## B2RBE0 – cDNA, FLJ95462, highly similar to Homo sapiens fatty-acid-Coenzyme A ligase, long-chain 3 (FACL3),mRNA, Homo sapiens

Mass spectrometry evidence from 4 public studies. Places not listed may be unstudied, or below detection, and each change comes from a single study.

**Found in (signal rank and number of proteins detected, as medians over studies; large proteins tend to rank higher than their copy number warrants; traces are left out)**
  hTERT-BJ-5ta fibroblasts	rank 740 of 2300 (1 study)
  blood platelets	rank 1300 of 4100 (1 study)
  coronary artery smooth muscle cells	rank 1200 of 3600 (2 studies)